== 50s ribosomal protein l22 (rplV) in Salmonella enterica ==

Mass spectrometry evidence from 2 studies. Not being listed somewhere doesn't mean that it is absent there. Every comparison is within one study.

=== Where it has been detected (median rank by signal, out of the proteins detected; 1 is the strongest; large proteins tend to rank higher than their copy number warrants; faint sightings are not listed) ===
- cultured cells; rank 140 of 1600 (2 studies, 95 to 180)

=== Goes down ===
- 1 mM 6-methylindole vs mock [Salmonella enterica serovar Typhimurium SL1344 cultures grown in LB 0.3 M NaCl for 4 h]: 1.4x (n=4)
- 1 mM 7-methylindole vs mock [Salmonella enterica serovar Typhimurium SL1344 cultures grown in LB 0.3 M NaCl for 4 h]: 1.3x (n=4)